# Caenorhabditis elegans CELE_T04C4.1 (UDENN FNIP1/2-type domain-containing protein)

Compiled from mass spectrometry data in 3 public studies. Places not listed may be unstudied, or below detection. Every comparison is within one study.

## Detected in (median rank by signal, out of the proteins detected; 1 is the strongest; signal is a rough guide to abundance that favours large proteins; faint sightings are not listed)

- young adult: #3300 of 5400 (1 study)

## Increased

- UV-B (60 mJ/cm2, 6 h) vs mock treatment — whole L1 larvae of Caenorhabditis elegans lin-52(n771) mutants — 1.5x (n=5)
- adult day 12 vs adult day 2, both control RNAi — whole adult Caenorhabditis elegans worms fed E. coli HT115 — 1.6x (n=5)